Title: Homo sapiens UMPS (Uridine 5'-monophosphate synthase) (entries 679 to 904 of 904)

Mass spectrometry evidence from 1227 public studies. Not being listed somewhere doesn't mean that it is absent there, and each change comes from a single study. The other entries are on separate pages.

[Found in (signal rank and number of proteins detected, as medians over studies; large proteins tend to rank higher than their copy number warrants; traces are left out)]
- monocyte-derived mature dendritic cells; rank 2200 of 3900 (1 study)
- monocyte-derived mature dendritic cells (Homo sapiens with Human alphaherpesvirus 1); rank 2200 of 3900 (1 study)
- RH36 cells; rank 2300 of 4300 (1 study)
- frontal lobe; rank 1900 of 3000 (1 study)
- tonsil; rank 2500 of 5000 (1 study)
- BeWo b30 cells; rank 2300 of 4000 (1 study)
- thymus; rank 2000 of 3100 (1 study)
- kidney organoids; rank 2200 of 3800 (2 studies, 2000 to 2500)
- N/TERT-1 keratinocytes; rank 3000 of 6900 (1 study)
- Caki-2 cells; rank 2100 of 3300 (1 study)
- iPSC-derived midbrain dopaminergic neurons; rank 3000 of 6800 (2 studies, 2500 to 3600)
- cerebral cortex; rank 2700 of 5600 (3 studies, 2500 to 3700)
- MCF7-TR cells; rank 2100 of 3100 (1 study)
- monocytes; rank 2000 of 3000 (3 studies, 1400 to 2100)
- myoblasts (Homo sapiens with Zika virus); rank 2100 of 3300 (1 study)
- temporal cortex; rank 2700 of 5300 (1 study)
- urothelial tumoroids; rank 2300 of 3800 (1 study)
- HFF-1 cells (Homo sapiens with Monkeypox virus); rank 2100 of 3000 (1 study)
- mature monocyte-derived dendritic cells (Homo sapiens with human herpesvirus 2); rank 2400 of 3800 (1 study)
- neutrophils; rank 2700 of 5000 (1 study)
- tumor; rank 3100 of 6200 (1 study)
- frontal cortex; rank 2900 of 5500 (2 studies, 1800 to 4000)
- hippocampus; rank 2700 of 4700 (2 studies, 2600 to 2800)
- astrocytes (Homo sapiens with Severe acute respiratory syndrome coronavirus 2); rank 2900 of 5600 (1 study)
- high-grade glioma; rank 2700 of 4600 (1 study)
- blood neutrophils; rank 2600 of 4200 (6 studies, 2000 to 2900)
- hippocampal graft (Homo sapiens with Mus musculus); rank 3500 of 7600 (1 study)
- monocyte-derived mature dendritic cells (Homo sapiens with Human alphaherpesvirus 2); rank 2500 of 3900 (1 study)
- aortic valve; rank 2500 of 3800 (1 study)
- astrocytes (Homo sapiens with Human immunodeficiency virus 1 with Severe acute respiratory syndrome coronavirus 2); rank 3000 of 5600 (1 study)
- pheochromocytoma cells; rank 2500 of 3600 (1 study)
- entorhinal cortex; rank 2800 of 4800 (1 study)
- urinary bladder; rank 2800 of 4600 (1 study)
- thoracic aorta; rank 3500 of 6800 (1 study)
- hepatic stellate cells; rank 3400 of 6400 (1 study)
- perirhinal cortex; rank 3000 of 4900 (1 study)
- right atrium; rank 3100 of 5200 (1 study)
- white matter; rank 3600 of 6900 (1 study)
- stem cell-derived cardiomyocyte aggregates; rank 2800 of 4000 (1 study)
- dentate gyrus; rank 3100 of 4900 (1 study)
- TIG-3 cells; rank 3700 of 6700 (1 study)
- metastatic pancreatic ductal adenocarcinoma tumor; rank 3800 of 7000 (1 study)

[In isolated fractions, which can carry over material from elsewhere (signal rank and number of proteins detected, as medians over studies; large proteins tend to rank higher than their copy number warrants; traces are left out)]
- HEK293F cells, cytosol; rank 280 of 2900 (1 study)
- MM.1S cells, cell surface; rank 300 of 2900 (1 study)
- MOLM-13 cells, mitochondria; rank 360 of 2100 (1 study)
- fibroblasts, cytosol; rank 640 of 6100 (1 study)
- HCT116 cells, cytoplasm; rank 430 of 2700 (1 study)
- fibroblasts, cytosol (Homo sapiens with Murine respirovirus); rank 650 of 5900 (1 study)
- MIA PaCa-2 cells, soluble fraction; rank 400 of 2000 (1 study)
- Expi293F cells, extracellular vesicles; rank 540 of 2900 (1 study)
- H1299 cells, nuclear inclusions; rank 590 of 3300 (1 study)
- AMO-1 cells, cell surface; rank 590 of 3000 (2 studies, 550 to 640)
- iPSC-derived cardiac fibroblast matrix, decellularized extracellular matrix; rank 880 of 5700 (1 study)
- IMR-90 cells, insoluble fraction; rank 1000 of 7300 (1 study)
- naive pluripotent stem cells, chromatin; rank 900 of 5600 (1 study)
- HEK293F cells, cytoplasm; rank 910 of 5700 (1 study)
- SHEP21N cells, membranes; rank 680 of 3200 (1 study)
- HEK293 cells, cytosol; rank 710 of 3500 (1 study)
- KE-37 cells, centrosomes; rank 670 of 3000 (1 study)
- DOK cells, migrasomes; rank 620 of 2300 (1 study)
- ARH-77 cells, cell surface; rank 680 of 2500 (1 study)
- NCI-H358 cells in decellularized lung scaffold, extracellular matrix extract (Homo sapiens with Rattus norvegicus); rank 810 of 3000 (1 study)
- HEK293 cells, soluble fraction; rank 980 of 4300 (1 study)
- Huh7 cells, cytoplasm; rank 1100 of 5700 (1 study)
- LAPC-4 cells, extracellular vesicles; rank 1100 of 5600 (1 study)
- SH-SY5Y cells, mitochondria; rank 870 of 3000 (1 study)
- virions (Zaire ebolavirus with Homo sapiens); rank 950 of 3300 (1 study)
- neuroblastoma xenograft, plasma membrane; rank 1100 of 4400 (1 study)
- Jurkat cells, extracellular vesicles; rank 1100 of 4100 (2 studies, 990 to 1200)
- MDA-MB-231 cells, nucleus; rank 1200 of 4600 (1 study)
- pancreatic cancer cell lines, cell surface; rank 1000 of 3600 (1 study)
- HEK293T cells, microsomes; rank 1400 of 6400 (1 study)
- K562 cells, NP-40-soluble fraction; rank 1300 of 5400 (1 study)
- BEAS-2B cells, cytoplasm; rank 1100 of 3800 (1 study)
- fibroblasts, organelles (Homo sapiens with Murine respirovirus); rank 1600 of 6700 (1 study)
- engineered vascular tissue, ECM-enriched extract (guanidine); rank 1900 of 7800 (1 study)
- fibroblasts, organelles; rank 1700 of 6700 (1 study)
- metastatic melanoma tissue, extracellular vesicles; rank 1700 of 6000 (1 study)
- A549 cells, late endosomes (Homo sapiens with Influenza A virus); rank 2100 of 7200 (1 study)
- angular gyrus, sarkosyl-insoluble fraction; rank 2200 of 7500 (1 study)
- engineered vascular tissue, soluble extract; rank 2300 of 8100 (1 study)

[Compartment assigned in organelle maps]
- cytosol; U2OS cells, Flp-In 293 cells, HEK293 cells, SGBS preadipocytes, iNeurons, CFBE41o- cells, A549 cells

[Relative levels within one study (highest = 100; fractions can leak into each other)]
- Caki-1 cells 100, A-498 cells 89, ACHN cells 78, ECRF24 cells 74, down to Caki-2 cells 18
- EBV B lymphoblastoid cells cell surface 100, BEL-1 cells cell surface 75, RS4;11 cells cell surface 55, TOM-1 cells cell surface 51, down to SUP-B15 cells cell surface 21
- HEL92.1.7 cells 100, SKM-1 cells 96, THP-1 cells 96, PL-21 cells 86, down to HL-60 cells 46
- COR-L24 cells 100, KYSE-270 cells 55, TT cells 51, SU.86.86 cells 26
- 2102Ep cells 100, embryonic stem cells 89, foreskin fibroblasts 42
- SNU-182 cells 100, Hep3B cells 85, HuH-1 cells 77, HepG2 cells 77, down to HLE cells 34
- A431 cells 100, MCF7 cells 77, SK-MEL-2 cells 73, BLM cells 68, down to K562 cells 41
- PANC-1 cells 100, MIA PaCa-2 cells 76, SW1990 cells 55, HPAC cells 51, down to Panc 10.05 cells 41
- SNU-182 cells 100, Hep3B cells 85, HuH-1 cells 78, HepG2 cells 77, down to HLE cells 34
- NIH:OVCAR-3 cells 100, OVSAHO cells 52, IGROV1 cells 25, ES-2 cells 23, down to A2780 cells 16
- bone marrow reticulocytes 100, reticulocytes 53
- fractions of neural stem cells: cytosol 100, whole 92, nucleus 24

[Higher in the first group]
- CR-1-31-B (10 nM, 36 h) vs DMSO — BRAF-inhibitor-resistant human A375R melanoma cells selected with PLX4032 — 1.6x (n=4)
- adrenocortical tumour vs normal adrenal tissue — adrenal gland tissue from children — 1.5x (n=32)
- EBV infection (4 days) vs uninfected — primary B cells isolated from human peripheral blood and cultured — 1.5x (n=3)
- EBV infection (14 days) vs uninfected — primary B cells isolated from human peripheral blood and cultured — 1.3x (n=3)
- SARS-CoV-2 infection (24 h) vs mock — human Calu-3 cells — 1.4x (n=3)
- invasive carcinoma vs FOXJ1-negative epithelium — laser-microdissected epithelial cells from human fallopian tube lesions and high-grade serous carcinoma — 1.9x (n=6)
- heat shock vs control — crude chromatin fraction of human HEK293 cells — 2.4x (n=3)
- heat shock followed by recovery vs control — crude chromatin fraction of human HEK293 cells — 1.8x (n=3)
- Httex1 72Q-GFP vs GFP alone — urea-soluble insoluble fraction of human HEK293 cells transfected with huntingtin exon 1 constructs — 3.7x (n=3)
- MG132 vs DMSO in cysteine-free medium — human HEK293T cells — 1.7x (n=4)
- 25 µM mitragynine (24 h) vs DMSO vehicle — human HT-29 colorectal adenocarcinoma cells — 1.9x (n=5)
- 50 µM mitragynine (24 h) vs DMSO vehicle — human HT-29 colorectal adenocarcinoma cells — 2x (n=5)
- MERS-CoV infection (24 h) vs mock — human Huh7 hepatoma cells — 1.4x (n=3)
- iPSC 201B7 vs parental dermal fibroblasts — human induced pluripotent stem cells 201B7 vs human dermal fibroblasts HDF1388 in culture — 1.9x (n=3)
- JC polyomavirus infection (day 28) vs mock infection — small extracellular vesicles from the supernatant of human iPSC-derived astrocytes — 2x (n=4)
- TNFα and IL-1β stimulation (14 days) vs unstimulated — small extracellular vesicles from the supernatant of human iPSC-derived astrocytes — 1.6x (n=5)
- chronic BRAF-inhibitor resistant vs parental, both DMSO-treated — human K029A melanoma cells — 1.3x (n=3)
- ATP6V1E1 knockdown vs non-targeting control — lysosomes isolated by Lyso-IP from human K562 CRISPRi cells (total lysosomal extract) — 1.3x (n=3)
- imatinib-resistant ImR vs parental K562, both drug-free — human K562 chronic myeloid leukemia cells and their imatinib-resistant derivative ImR — 1.8x (n=4)
- squamous cell carcinoma vs adenocarcinoma — primary non-small cell lung tumours from patients — 1.9x (n=24)
- IGF1 supplementation vs none, day 5 of differentiation — primary human myotubes differentiated in culture from skeletal muscle myoblasts in serum-free medium — 1.5x (n=4)
- SHP099 vs DMSO — conditioned medium of human pancreatic stellate cells — 2.8x (n=3)
- long-term zinc treatment vs untreated — human PC-3 prostate cancer cells — 1.5x (n=3)
- signet ring carcinoma cells vs non-cancerous epithelial cells — laser-microdissected cells from formalin-fixed prostate tissue of a patient with signet ring cell carcinoma — 1.9x (n=3)
- reconditioning with whole blood vs decellularized — tissue-engineered human veins — 6.2x (n=15)

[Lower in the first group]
- dBET6-resistant vs parental — human A1847 ovarian cancer cells — 1.8x (n=4)
- doxycycline-induced EWSR1-FLI1 knockdown vs untreated — human A673 Ewing sarcoma cells with doxycycline-inducible EWSR1-FLI1 shRNA — 1.6x (n=3)
- term vs second trimester gestation — extracellular vesicles isolated from human amniotic fluid — 2x (n=6)
- c9+FTLD-TDP vs healthy control — brain tissue from human donors — 2.2x (n=10)
- day 43 vs day 0 of differentiation — human cerebral organoids derived from stem cells — 1.4x (n=4)
- day 70 vs day 0 of differentiation — human cerebral organoids derived from stem cells — 1.6x (n=4)
- day 120 vs day 0 of differentiation — human cerebral organoids derived from stem cells — 1.7x (n=4)
- cortical organoids (IDMA medium) vs undifferentiated iPSCs — 10-week cortical organoids differentiated from human induced pluripotent stem cells vs human induced pluripotent stem cells (UCLiOO017-A-1 line) — 5.8x (n=3)
- cortical organoids (BrainPhys medium) vs undifferentiated iPSCs — 10-week cortical organoids differentiated from human induced pluripotent stem cells vs human induced pluripotent stem cells (UCLiOO017-A-1 line) — 3.3x (n=3)
- 60 days of differentiation vs undifferentiated stem cells — human neocortex-derived neuroepithelial stem cell cultures — 2.5x (n=3)
- 90 days of differentiation vs undifferentiated stem cells — human neocortex-derived neuroepithelial stem cell cultures — 1.9x (n=3)
- embryoid body differentiation vs undifferentiated stem cells — embryoid bodies differentiated from human H9 embryonic stem cells vs human H9 embryonic stem cells — 1.3x (n=3)
- cerebral amyloid angiopathy vs non-demented controls (Braak 0-3) — frontal cortex tissue homogenates from human donors — 1.6x (n=5)
- MRPS27 knockout vs wild type — human HEK293 cells — 2.4x (n=4)
- MRPS31 knockout vs wild type — human HEK293 cells — 2.1x (n=4)
- cPDS vs untreated — human HEK293T cells — 1.7x (n=5)
- day 12 of hepatogenic differentiation vs day 0 undifferentiated — human induced pluripotent stem cells undergoing hepatogenic differentiation — 2.3x (n=4)
- day 12 of HC3X differentiation vs day 0 undifferentiated — human induced pluripotent stem cells undergoing hepatogenic differentiation — 1.9x (n=4)
- day 20 of HC3X differentiation vs day 0 undifferentiated — human induced pluripotent stem cells undergoing hepatogenic differentiation — 1.8x (n=4)
- MG132 (from 2 h after infection) vs no MG132, in vaccinia virus infection at 12 h — human HFFF-TERT fibroblasts — 1.3x (n=3)
- day 7 vs day 0 of differentiation — human imBMEP-A immortalized bone marrow erythroid progenitor cells — 2.9x (n=8)
- induced hepatocytes vs iPSCs, both control — induced hepatocytes differentiated from human iPSCs in culture vs human induced pluripotent stem cells — 2.2x (n=5)
- Ngn2-induced neurons (18 days) vs hiPSCs — human hiPSC-derived Ngn2-induced neurons vs human hiPSCs — 1.8x (n=2)
- day 4 vs day 0 of neuronal differentiation — H9 human embryonic stem cells differentiating into induced neurons by NGN2 induction — 1.4x (n=2)
- day 6 vs day 0 of neuronal differentiation — H9 human embryonic stem cells differentiating into induced neurons by NGN2 induction — 1.5x (n=2)
- day 8 vs day 0 of neuronal differentiation — H9 human embryonic stem cells differentiating into induced neurons by NGN2 induction — 1.4x (n=2)
- day 10 vs day 0 of neuronal differentiation — H9 human embryonic stem cells differentiating into induced neurons by NGN2 induction — 1.5x (n=2)
- day 12 vs day 0 of neuronal differentiation — H9 human embryonic stem cells differentiating into induced neurons by NGN2 induction — 1.7x (n=2)
- 9 days of differentiation vs undifferentiated iPSCs — human iPSC-derived NGN2-induced glial-free excitatory neurons (igNeurons) differentiated from iPSCs — 2.5x (n=3)
- day 40 neurons vs undifferentiated iPSCs — human iPSC-derived NGN2-induced glial-free excitatory neurons (igNeurons) differentiated from iPSCs — 8.2x (n=3)
- day 60 vs day 5 of maturation, wild type — human iPSC-derived cardiomyocytes — 8.4x (n=3)
- day 60 vs day 5 of maturation, cTnC D65A mutant — human iPSC-derived cardiomyocytes — 4.9x (n=3)
- day 17 of differentiation vs day 0 — human induced pluripotent stem cells differentiated into keratinocytes in culture — 1.6x (n=5)
- day 7 of neuronal differentiation vs undifferentiated iPSCs — human KOLF2.1J iPSCs differentiated into neurons in culture — 2.1x (n=5)
- day 10 of neuronal differentiation vs undifferentiated iPSCs — human KOLF2.1J iPSCs differentiated into neurons in culture — 1.9x (n=5)
- day 14 of neuronal differentiation vs undifferentiated iPSCs — human KOLF2.1J iPSCs differentiated into neurons in culture — 2x (n=5)
- day 21 of neuronal differentiation vs undifferentiated iPSCs — human KOLF2.1J iPSCs differentiated into neurons in culture — 2x (n=5)
- day 28 of neuronal differentiation vs undifferentiated iPSCs — human KOLF2.1J iPSCs differentiated into neurons in culture — 2.2x (n=5)
- day 5 vs day 0 of doxycycline-induced NGN3 differentiation — human NGN3-inducible iPSC-derived neurons (NGN3m line) differentiated in culture — 1.8x (n=3)
- day 7 of differentiation vs day 0 iPSCs — human Ff-I01 iPSCs differentiated into hepatocyte-like cells in 2D culture — 2x (n=3)
- day 9 of differentiation vs day 0 iPSCs — human Ff-I01 iPSCs differentiated into hepatocyte-like cells in 2D culture — 2.1x (n=3)
- day 11 of differentiation vs day 0 iPSCs — human Ff-I01 iPSCs differentiated into hepatocyte-like cells in 2D culture — 2.8x (n=3)
- day 13 of differentiation vs day 0 iPSCs — human Ff-I01 iPSCs differentiated into hepatocyte-like cells in 2D culture — 2.9x (n=3); this study has 2 more such comparisons
- PMA vs untreated, in SNORD127-inactivated cells — human K562 cells with SNORD127 gene inactivated — 1.8x (n=3)
- PMA vs untreated, in SNORD98-inactivated cells — human K562 cells with SNORD98 gene inactivated — 1.9x (n=4)
- PMA vs untreated, in SNORD91A-inactivated cells — human K562 cells with SNORD91A gene inactivated — 1.6x (n=4)
- differentiation day 4 (96 h) vs proliferating myoblasts (day -1) — immortalized human KM155C25 skeletal muscle satellite cells — 1.4x (n=3)
- LNCaP prostate cancer cells vs benign RWPE-1 cells, both in MEM — human LNCaP prostate cancer cells vs human RWPE-1 benign prostate epithelial cells — 1.9x (n=3)
- 10 nM R1881 vs ethanol vehicle — human LNCaP cells grown in charcoal-stripped serum medium — 1.6x (n=3)
- day 15 of differentiation vs day 0, wild type — human LUHMES cells differentiated towards neurons in culture — 1.9x (n=3)
- TGF-β1 (10 days) vs untreated — human MCF10A cells — 1.3x (n=2)
- palbociclib (7 days) vs DMSO — serum-free culture medium of human MDA-MB-231 breast cancer cells — 1.5x (n=3)
- MDA-MB-231 triple-negative breast cancer cells vs non-tumorigenic MCF-10A cells — human MDA-MB-231 breast cancer cells vs human MCF-10A breast epithelial cells — 1.5x (n=9)
- PMA (96 h) vs untreated — human MO3.13 oligodendroglial cell line — 1.5x (n=3)
- 5 uM brequinar (24 h) vs DMSO — human PaTu-8902 pancreatic cancer cells — 1.3x (n=3)
- PC3 prostate cancer cells vs benign RWPE-1 cells, both in MEM — human PC3 prostate cancer cells vs human RWPE-1 benign prostate epithelial cells — 2.4x (n=3)
- day 8 vs day 0 of neuronal induction, 2D culture — human ReNcell neural stem cells differentiated into neurons — 1.3x (n=2)
- retinoic acid (7 days) vs vehicle — human SH-SY5Y neuroblastoma cells — 1.8x (n=3)
- differentiated vs undifferentiated, wild type — human SH-SY5Y neuroblastoma cells — 1.7x (n=3)
- FT671 vs DMSO, undifferentiated — human SH-SY5Y neuroblastoma cells — 1.5x (n=3)
- retinoic acid in 10% FBS for 6 days vs undifferentiated — human SH-SY5Y neuroblastoma cells — 1.6x (n=3)
- retinoic acid then retinoic acid plus TPA in 10% FBS for 6 days vs undifferentiated — human SH-SY5Y neuroblastoma cells — 1.8x (n=3)
- 500 nM decitabine vs untreated — human SKOV3-IP1 ovarian cancer cells — 1.5x (n=3)
- FB23-2 (8 µM, 24 h) vs DMSO — patient-derived SU-DIPGXIII diffuse midline glioma cells — 4.7x (n=3)
- oxaliplatin vs untreated, both with OGT knockdown — human SW620 colorectal cancer cells — 2.8x (n=3)
- PMA-differentiated M0 macrophages vs undifferentiated THP-1 monocytes — PMA-differentiated human THP-1 macrophages vs human THP-1 cells — 1.7x (n=3)

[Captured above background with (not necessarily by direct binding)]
- RP11-433J24.5 microprotein pull-down vs FLAG control — anti-FLAG pull-downs from human cells expressing FLAG-tagged constructs — quantified only in RP11-433J24.5 bait (n=3)
- GFP-ERCC1 R156W pull-down vs GFP alone, untreated — anti-GFP pull-downs from human ERCC1-deficient cells expressing GFP constructs — 3.4x (n=4)
- GFP-ERCC1 R156W pull-down vs GFP alone, after UV — anti-GFP pull-downs from human ERCC1-deficient cells expressing GFP constructs — 2.7x (n=4)
- AGT-Mi-expressing cells vs untransfected cells, anti-AGT pull-down — anti-AGT immunoprecipitates from human HEK293 cells — 2.3x (n=3)
- SLC6A8 wild-type pull-down vs GFP alone — Strep-Tactin pull-downs from human HEK293 Jump-In cells expressing Strep-HA tagged bait — 8.8x (n=2)
- TwinStrep-AMPK alpha1 pull-down vs vector control pull-down — Strep affinity pull-downs from human HEK293T cells — 4.2x (n=3)
- FAM134C homodimer pull-down vs Venus fragments alone — anti-GFP pull-downs from human HEK293T cells transiently expressing split-Venus fragments — 2.2x (n=3)
- HA-NS1 (F103/M106, G184) pull-down vs untransfected control — anti-HA pull-downs from human HEK293T cells — 2.2x (n=4)
- AIFM1-HA pull-down vs mock — anti-HA pull-downs from human HEK293T AIFM1 knockout cells — quantified only in AIFM1-HA (n=4)
- TOMM22-FLAG pull-down vs empty vector pull-down — anti-FLAG pull-downs from mitochondria of human HEK293T cells — 3.1x (n=4)
- POU5F1B-HA pull-down vs GFP control — anti-HA pull-downs from human HT29 colorectal cancer cells with doxycycline-induced transgene — 2.1x (n=3)
- ATG7(2) pull-down vs empty vector pull-down — anti-FLAG pull-downs from human Huh7 cells — quantified only in ATG7(2) bait (n=3)
- PPP4R3A-Venus vs Venus alone, V5 control cells, untreated — affinity purifications from human OVCAR5 cells — quantified only in V5 R3A (n=3)

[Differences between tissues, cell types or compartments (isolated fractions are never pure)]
- embryonal carcinoma cells vs foreskin fibroblasts — Homo sapiens — 2.3x higher (n=3)
- immune-enriched vs tumor-enriched cellular neighborhood — archival FFPE triple-negative breast cancer tissue, laser-microdissected cellular neighborhoods — 1.7x lower (n=4)
- nucleus vs cytosol, resting cells — Homo sapiens CD4+ T cells — 2.5x lower (n=3)
- membrane/organelle fraction vs cytosol, resting cells — Homo sapiens CD4+ T cells — 1.5x lower (n=3)
- nucleus vs cytoplasm in mock-infected cells — Homo sapiens cultured cells — 5.8x lower (n=4)
- exomeres vs extracellular vesicle pellet, 2D culture — conditioned medium of human DiFi colorectal cancer cells — quantified only in EV pellet 2D (n=3)
- supermeres vs extracellular vesicle pellet, 2D culture — conditioned medium of human DiFi colorectal cancer cells — quantified only in EV pellet 2D (n=3)
- embryonic stem cells vs foreskin fibroblasts — Homo sapiens — 1.8x higher (n=3)
- fibroblasts vs embryonic stem cells — Homo sapiens — 2.6x lower (n=3)
- fibroblasts vs iPSCs — Homo sapiens — 1.5x lower (n=3)
- foreskin fibroblasts vs H9 embryonic stem cells — Homo sapiens — 1.5x lower (n=3)
- foreskin fibroblasts vs HS980 embryonic stem cells — Homo sapiens — 1.6x lower (n=3)
- nuclear vs cytoplasmic fraction, mock-infected — Homo sapiens foreskin fibroblasts — 17x lower (n=3)
- nuclear fraction vs cytoplasmic fraction — Homo sapiens HEK293F cells — 13x lower (n=4)
- microsomes vs cell lysate — human HEK293T cells expressing cleavable epitope-tagged SEC61b — 1.3x lower (n=3)
- HLE cells vs PH5CH hepatocytes — Homo sapiens — 1.6x lower (n=3)
- neurites vs somata, wild-type ZNF804A — Homo sapiens iPSC-derived cortical neurons — 1.9x higher (n=5)
- KURAMOCHI vs OVSAHO cells — Homo sapiens — 2.6x lower (n=6)
- KURAMOCHI vs NIHOVCAR3 cells — Homo sapiens — 5x lower (n=6)
- nucleus vs whole cell input — human neural stem cells — 3.1x lower (n=4)
- nucleus vs cytosol — human neural stem cells — 3.6x lower (n=4)
- hSYN1::dTomato+ neurons vs SOX2::EGFP+ progenitors at day 60 — Homo sapiens — 1.4x lower (n=3)
- hSYN1::dTomato+ neurons vs SOX2::EGFP+ progenitors at day 90 — Homo sapiens — 1.5x lower (n=3)
- hSYN1::dTomato+ neurons vs SOX2::EGFP+ progenitors at day 120 — Homo sapiens — 1.5x lower (n=3)
- PC3 vs 22RV1 cells, both vehicle controls in full medium — Homo sapiens — 1.7x higher (n=2)

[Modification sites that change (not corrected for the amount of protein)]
- S214 phosphorylation (P11172): vvDD-IL2 vaccinia virus infection vs mock — human PANC-1 pancreatic carcinoma cells — 1.4x lower (n=4)
- S214 phosphorylation (P11172): 8 days vs 0 min of differentiation — human pluripotent stem cells differentiating into cerebral organoids — 1.4x lower (n=4)
- Y37 phosphotyrosine (P11172): CRP-XL (10 µg/ml, 5 min) vs resting — washed blood platelets from healthy adult volunteers — 1.8x lower (n=5)